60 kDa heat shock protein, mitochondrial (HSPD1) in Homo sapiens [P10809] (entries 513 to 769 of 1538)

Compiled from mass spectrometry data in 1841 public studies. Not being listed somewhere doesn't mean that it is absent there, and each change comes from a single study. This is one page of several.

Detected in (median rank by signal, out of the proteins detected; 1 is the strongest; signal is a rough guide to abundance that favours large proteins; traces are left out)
• ABC-1 cells	no. 43 of 3300 (1 study)
• iPSC-derived cortical neurons	no. 56 of 5500 (2 studies, 19 to 92)
• patient-derived glioblastoma cells	no. 48 of 4100 (1 study)
• T cells	no. 46 of 3700 (7 studies, 4 to 120)
• A549 cells (Homo sapiens with Severe acute respiratory syndrome coronavirus 2)	no. 48 of 4100 (4 studies, 24 to 69)
• organotypic epidermis	no. 62 of 6700 (1 study)
• dermal lymphatic endothelial cells	no. 52 of 4600 (1 study)
• BT40 cells	no. 52 of 4600 (1 study)
• ReN-derived astrocytes	no. 37 of 2300 (1 study)
• medulloblastoma tumor	no. 70 of 8300 (1 study)
• HaCaT cells	no. 37 of 2300 (10 studies, middle half 34 to 50)
• induced neurons	no. 59 of 5900 (5 studies, 21 to 210)
• luminal progenitor cells	no. 59 of 5800 (1 study)
• small intestine epithelium	no. 23 of 890 (1 study)
• tumor	no. 61 of 6200 (1 study)
• bone marrow mesenchymal stem cells	no. 49 of 4000 (3 studies, 47 to 130)
• KM12 cells	no. 58 of 5500 (2 studies, 9 to 110)
• right atrium	no. 57 of 5200 (2 studies, 56 to 58)
• embryoid bodies	no. 67 of 7200 (1 study)
• GAMG cells	no. 66 of 7000 (2 studies, 39 to 93)
• bone marrow reticulocytes	no. 33 of 1700 (1 study)
• H441 cells	no. 69 of 7600 (3 studies, 20 to 100)
• triple-negative breast cancer cells	no. 38 of 2300 (1 study)
• placenta barrier model	no. 67 of 7000 (1 study)
• microglia	no. 68 of 7200 (1 study)
• MDA-MB-415 cells	no. 51 of 4000 (1 study)
• glioblastoma tumor	no. 45 of 3100 (1 study)
• skeletal muscle myotubes	no. 47 of 3400 (2 studies, 26 to 68)
• jejunal enteroids	no. 67 of 6700 (1 study)
• HBEC3-KT cells	no. 56 of 4600 (1 study)
• HLE-B3 cells	no. 57 of 4600 (1 study)
• diffuse intrinsic pontine glioma cells	no. 43 of 2600 (1 study)
• colorectal adenoma	no. 61 of 5200 (2 studies, 60 to 62)
• pluripotent stem cell-derived neurons	no. 54 of 4100 (1 study)
• bone marrow	no. 52 of 3800 (2 studies, 49 to 56)
• LX-2 cells	no. 72 of 7300 (2 studies, 70 to 75)
• JHOC-5 cells	no. 70 of 6900 (2 studies, 56 to 85)
• CFPAC-1 cells	no. 40 of 2200 (2 studies, 38 to 42)
• RPTEC/TERT1 cells	no. 50 of 3300 (2 studies, 46 to 53)
• monocytes (Homo sapiens with Zika virus)	no. 46 of 2800 (1 study)
• motor cortex	no. 48 of 3000 (1 study)
• endothelial cells	no. 45 of 2700 (2 studies, 38 to 52)
• CaOV3 cells	no. 62 of 5000 (1 study)
• keratinocytes	no. 56 of 4100 (6 studies, 25 to 180)
• prostate cancer organoids	no. 74 of 7100 (1 study)
• 3D bone model	no. 51 of 3300 (1 study)
• iPSC-derived microglia	no. 61 of 4800 (4 studies, 33 to 73)
• ascending colon	no. 42 of 2300 (1 study)
• cardiac organoids	no. 64 of 5200 (2 studies, 52 to 76)
• cerebellum	no. 54 of 3700 (5 studies, 28 to 170)
• pancreatic ductal adenocarcinoma cells	no. 34 of 1400 (1 study)
• OMM2.5 cells	no. 52 of 3400 (1 study)
• CD8+ T cell clones	no. 48 of 2800 (1 study)
• OKF6/TERT1 cells	no. 58 of 4100 (1 study)
• trophoblast stem cells	no. 66 of 5200 (2 studies, 36 to 95)
• CD8+ T cells	no. 42 of 2100 (5 studies, 7 to 120)
• paraganglioma	no. 54 of 3500 (1 study)
• dorsolateral prefrontal cortex	no. 49 of 2800 (1 study)
• left atrium	no. 68 of 5300 (1 study)
• cholangiocytes	no. 81 of 7500 (1 study)
• skin-derived mast cells	no. 60 of 4100 (1 study)
• ileum	no. 56 of 3500 (1 study)
• coronary artery endothelial cells	no. 59 of 3900 (4 studies, 34 to 100)
• Ishikawa cells	no. 70 of 5400 (2 studies, 50 to 89)
• AC16 cells	no. 76 of 6500 (2 studies, 71 to 82)
• podocytes	no. 50 of 2700 (2 studies, 39 to 60)
• differentiated neurons	no. 55 of 3200 (1 study)
• lung adenocarcinoma cells	no. 73 of 5600 (3 studies, 6 to 100)
• aortic endothelial cells	no. 76 of 6100 (2 studies, 38 to 120)
• iPSC-derived neural stem cells (Homo sapiens with Zika virus)	no. 38 of 1500 (1 study)
• intestinal organoids	no. 34 of 1200 (2 studies)
• ovarian carcinoma	no. 66 of 4400 (1 study)
• umbilical vein endothelial cells	no. 64 of 4100 (6 studies, 15 to 88)
• tubulointerstitium	no. 36 of 1300 (1 study)
• thymus	no. 56 of 3100 (1 study)
• iPSC-derived midbrain progenitor cells	no. 83 of 6700 (1 study)
• HMEC-1 cells	no. 59 of 3300 (1 study)
• iPSC-derived skeletal muscle cells	no. 35 of 1200 (1 study)
• limbal epithelial stem cells	no. 66 of 4100 (1 study)
• hTERT-BJ-5ta fibroblasts	no. 50 of 2300 (1 study)
• prefrontal cortex	no. 42 of 1600 (3 studies, 29 to 83)
• mesangial cells	no. 86 of 6800 (1 study)
• brain endothelial cells	no. 96 of 8500 (1 study)
• iPSC-derived macrophages	no. 70 of 4500 (4 studies, 21 to 150)
• EA.hy926 cells	no. 92 of 7900 (2 studies, 80 to 100)
• BJ-5ta cells	no. 84 of 6400 (1 study)
• Flp-In 293 cells	no. 92 of 7700 (1 study)
• olfactory neuroepithelial cells	no. 57 of 2900 (1 study)
• DU145 cells	no. 84 of 6200 (2 studies, 48 to 120)
• alveolar type 2 epithelial cells	no. 54 of 2600 (1 study)
• naive B cells	no. 62 of 3300 (2 studies, 36 to 87)
• kidney endothelial cells	no. 99 of 8500 (1 study)
• pancreatic ductal adenocarcinoma xenograft (Homo sapiens with Mus musculus)	no. 57 of 2800 (1 study)
• colon mucosa	no. 66 of 3700 (4 studies, 52 to 78)
• craniopharyngioma	no. 65 of 3600 (1 study)
• ventricular zone	no. 55 of 2600 (1 study)
• intrahepatic cholangiocarcinoma cell lines	no. 56 of 2700 (1 study)
• PANC-1 and stellate cell co-culture	no. 52 of 2200 (1 study)
• esophageal epithelium	no. 56 of 2500 (1 study)
• endometrium	no. 71 of 4000 (1 study)
• gastric tumor tissue	no. 44 of 1500 (1 study)
• epidermal keratinocytes	no. 62 of 2900 (3 studies, 31 to 240)
• placental villi (Homo sapiens with Zika virus)	no. 65 of 3200 (1 study)
• pancreatic neuroendocrine neoplasm	no. 97 of 7000 (1 study)
• placental villi	no. 66 of 3200 (1 study)
• HPNE cells	no. 60 of 2600 (2 studies, 32 to 87)
• BJ fibroblasts	no. 58 of 2500 (1 study)
• mature monocyte-derived dendritic cells (Homo sapiens with human herpesvirus 2)	no. 72 of 3800 (1 study)
• CD8+ CAR-T cells	no. 93 of 6400 (1 study)
• CD3+ T cells	no. 65 of 3100 (1 study)
• lung endothelial cells	no. 110 of 8500 (1 study)
• myotubes	no. 59 of 2500 (3 studies, 45 to 120)
• umbilical cord blood	no. 55 of 2200 (1 study)
• cancer-associated fibroblasts	no. 96 of 6700 (2 studies, 56 to 140)
• left ventricle	no. 84 of 5000 (5 studies, 71 to 280)
• U-87 MG cells	no. 86 of 5200 (4 studies, 22 to 400)
• 3D intestinal model	no. 39 of 1100 (1 study)
• breast tumor	no. 68 of 3200 (9 studies, middle half 55 to 97)
• MFM223 and MDA-MB-231 cells	no. 100 of 6900 (1 study)
• terminal ileum	no. 47 of 1500 (1 study)
• mesenchymal stem cells	no. 84 of 4800 (4 studies, 18 to 110)
• endothelial colony forming cells	no. 110 of 8300 (1 study)
• metastatic tumor	no. 55 of 2100 (1 study)
• hippocampus	no. 78 of 4100 (4 studies, 45 to 92)
• honeycomb cyst airway	no. 72 of 3500 (1 study)
• WI-38 cells	no. 61 of 2500 (1 study)
• proximal colon	no. 48 of 1600 (1 study)
• glioblastoma	no. 73 of 3400 (8 studies, middle half 25 to 120)
• osteoblasts	no. 100 of 7100 (1 study)
• heart left ventricle	no. 70 of 3100 (5 studies, 54 to 150)
• cytotrophoblast progenitor cells	no. 68 of 2900 (1 study)
• dentate gyrus	no. 88 of 4900 (1 study)
• small airway	no. 65 of 2600 (1 study)
• monocytes	no. 68 of 2900 (4 studies, 29 to 180)
• fibroblasts (Homo sapiens with Murine respirovirus)	no. 110 of 7300 (1 study)
• distal colon	no. 51 of 1600 (1 study)
• testis	no. 80 of 3900 (2 studies, 55 to 110)
• OV81.2 cells	no. 110 of 7200 (1 study)
• monocyte-derived mature dendritic cells (Homo sapiens with Human alphaherpesvirus 2)	no. 81 of 3900 (1 study)
• lung tumor	no. 90 of 4700 (5 studies, 15 to 200)
• Tig120 fibroblasts	no. 77 of 3500 (1 study)
• brain organoids (Homo sapiens with Oropouche virus)	no. 95 of 5200 (1 study)
• blood outgrowth endothelial cells	no. 120 of 8300 (1 study)
• pancreatic islets	no. 90 of 4700 (3 studies, 53 to 160)
• liver endothelial cells	no. 120 of 8400 (1 study)
• pleura	no. 99 of 5500 (1 study)
• pancreatic tumor epithelium	no. 76 of 3200 (1 study)
• colon	no. 71 of 2700 (11 studies, middle half 58 to 120)
• fibroblasts	no. 100 of 5700 (6 studies, 41 to 220)
• entorhinal cortex	no. 96 of 4800 (1 study)
• jejunal mucosa	no. 110 of 6400 (1 study)
• HCC38 cells	no. 43 of 960 (1 study)
• ARPE-19 cells	no. 110 of 6600 (2 studies, 53 to 170)
• dental pulp stem cells	no. 93 of 4400 (1 study)
• kidney organoids	no. 88 of 3800 (2 studies, 49 to 130)
• aortic smooth muscle cells	no. 100 of 5300 (1 study)
• CA1 region of hippocampus	no. 100 of 5300 (1 study)
• cardiac endothelial cells	no. 130 of 8400 (1 study)
• low-density neutrophils	no. 82 of 3200 (1 study)
• adipose tissue mast cells	no. 79 of 3000 (1 study)
• cortical plate	no. 74 of 2600 (1 study)
• synovial fibroblasts	no. 68 of 2200 (3 studies, 43 to 80)
• intracellular in epithelial cells (Pseudomonas aeruginosa with Homo sapiens)	no. 96 of 4200 (1 study)
• 3D intestinal model (Homo sapiens with Entamoeba histolytica)	no. 52 of 1200 (1 study)
• brainstem	no. 94 of 4000 (1 study)
• temporal cortex	no. 100 of 4800 (2 studies)
• KGN cells	no. 95 of 4100 (3 studies, 66 to 120)
• iPSC-derived neural stem cells	no. 58 of 1500 (1 study)
• air-liquid interface bronchial epithelial cultures (Homo sapiens with Rhinovirus C)	no. 66 of 1900 (1 study)
• regulatory T cells	no. 84 of 3100 (1 study)
• frontal cortex	no. 90 of 3500 (6 studies, 29 to 180)
• iPSC-derived midbrain dopaminergic neurons	no. 130 of 6800 (2 studies, 71 to 180)
• bone marrow mesenchymal stromal cells	no. 110 of 4800 (2 studies, 87 to 130)
• conventional CD4+ T cells	no. 84 of 3000 (1 study)
• coronary artery smooth muscle cells	no. 93 of 3600 (2 studies, 83 to 100)
• brain	no. 89 of 3200 (6 studies, 53 to 190)
• sensorimotor cortex	no. 89 of 3200 (1 study)
• skin organoid epidermis	no. 130 of 7100 (1 study)
• telencephalic organoids	no. 120 of 5900 (1 study)
• mature monocyte-derived dendritic cells	no. 98 of 3800 (1 study)
• olfactory bulb	no. 88 of 3000 (2 studies, 46 to 130)
• SEM cells	no. 150 of 8100 (1 study)
• C-33 A cells	no. 60 of 1400 (1 study)
• iPSC-derived neural stem cells (Homo sapiens with Dengue virus)	no. 63 of 1500 (1 study)
• myocardium	no. 87 of 2800 (1 study)
• bronchial epithelial cells (Homo sapiens with Severe acute respiratory syndrome coronavirus 2)	no. 120 of 5400 (1 study)
• chorionic villi	no. 56 of 1100 (2 studies, 34 to 77)
• skeletal muscle organoids	no. 50 of 920 (1 study)
• monocyte-derived mature dendritic cells	no. 100 of 3900 (1 study)
• double-positive cells	no. 130 of 5800 (1 study)
• differentiated SH-SY5Y cells	no. 61 of 1300 (1 study)
• right ventricle myocardium	no. 87 of 2600 (1 study)
• HFFF2 cells	no. 140 of 6700 (1 study)
• middle temporal gyrus	no. 100 of 3200 (1 study)
• hCMEC/D3 cells	no. 130 of 5500 (2 studies, 50 to 210)
• bronchial epithelial cells (Homo sapiens with Severe acute respiratory syndrome-related coronavirus)	no. 130 of 5400 (1 study)
• endometrial stromal cells	no. 63 of 1300 (1 study)
• neuroepithelial stem cells	no. 100 of 3200 (1 study)
• RT-112 cells	no. 92 of 2600 (2 studies, 14 to 170)
• vertebra	no. 140 of 5700 (1 study)
• exocrine pancreas parenchyma	no. 90 of 2500 (1 study)
• frontal lobe	no. 99 of 3000 (1 study)
• LM2 cells	no. 160 of 7400 (1 study)
• neurons	no. 140 of 5800 (1 study)
• pancreatic stroma	no. 83 of 2000 (1 study)
• monocyte-derived macrophages	no. 110 of 3400 (11 studies, middle half 64 to 140)
• cerebral cortex	no. 130 of 4600 (6 studies, 33 to 160)
• rectal cancer	no. 120 of 4000 (1 study)
• amygdala	no. 78 of 1700 (1 study)
• meibomian gland carcinoma cells	no. 120 of 3800 (1 study)
• dermal fibroblasts	no. 140 of 5300 (10 studies, middle half 93 to 170)
• head and neck squamous cell carcinoma tumor	no. 180 of 9200 (1 study)
• placenta	no. 76 of 1600 (3 studies, 29 to 150)
• pancreas	no. 110 of 3600 (6 studies, 74 to 220)
• MRC-5 cells (Homo sapiens with Simian adenovirus Y25 with Severe acute respiratory syndrome coronavirus 2)	no. 150 of 5900 (1 study)
• RERF-LC-KJ cells	no. 110 of 3300 (1 study)
• adipocytes	no. 120 of 3700 (2 studies, 25 to 220)
• pancreatic tumor	no. 140 of 5100 (4 studies, 110 to 140)
• skin mast cells	no. 110 of 2900 (1 study)
• substantia nigra	no. 110 of 3200 (4 studies, 51 to 200)
• monocyte-derived mature dendritic cells (Homo sapiens with Human alphaherpesvirus 1)	no. 120 of 3900 (1 study)
• melanoma	no. 170 of 7300 (3 studies, 120 to 360)
• synovial membrane	no. 170 of 7000 (1 study)
• left ventricle myocardium	no. 100 of 2700 (3 studies, 83 to 320)
• interventricular septum	no. 150 of 5400 (1 study)
• medulla oblongata	no. 110 of 2900 (1 study)
• perirhinal cortex	no. 140 of 4900 (1 study)
• blood platelets	no. 100 of 2600 (4 studies, 82 to 230)
• peripheral blood mononuclear cells	no. 160 of 5900 (5 studies, 4 to 200)
• WM989-A6-G3 cells	no. 35 of 280 (1 study)
• high-grade glioma	no. 120 of 3500 (2 studies, 120 to 130)
• soleus muscle	no. 140 of 4700 (2 studies, 110 to 170)
• colon submucosa/wall	no. 120 of 3000 (1 study)
• exocrine pancreas	no. 160 of 5800 (2 studies, 79 to 240)
• teratoma	no. 120 of 3400 (1 study)
• skin fibroblasts	no. 130 of 3900 (10 studies, middle half 68 to 170)
• mammary xenograft tumor (Homo sapiens with Mus musculus)	no. 190 of 8100 (1 study)
• skin tumor	no. 130 of 3500 (2 studies, 88 to 160)
• testicular peritubular cells	no. 110 of 2600 (2 studies, 36 to 180)
• HFF-1 cells	no. 150 of 4700 (4 studies, 50 to 230)
• pancreatic stellate cells	no. 110 of 2600 (2 studies, 27 to 190)
• vertebral bone	no. 41 of 360 (1 study)
• HFE145 cells	no. 110 of 2400 (1 study)
• cartilage chondrocytes	no. 120 of 3100 (1 study)
• retina	no. 140 of 4100 (2 studies, 69 to 210)
• left atrial appendage	no. 100 of 2200 (1 study)
• monocyte-derived dendritic cells	no. 100 of 2100 (1 study)
• occipital cortex	no. 140 of 3800 (1 study)
• cardiac fibroblasts	no. 130 of 3200 (2 studies, 58 to 190)
• Purkinje cells	no. 130 of 3400 (1 study)
• iris	no. 120 of 2800 (1 study)
• bone marrow stromal cells	no. 120 of 2800 (2 studies, 89 to 150)
• epithelium overlying fibroblastic foci	no. 110 of 2500 (1 study)
• myoblasts	no. 120 of 2700 (2 studies, 45 to 190)
• ileal surface epithelium	no. 75 of 1100 (1 study)
• foreskin fibroblasts	no. 130 of 3000 (3 studies, 68 to 460)
• CHP-212 cells	no. 100 of 1900 (1 study)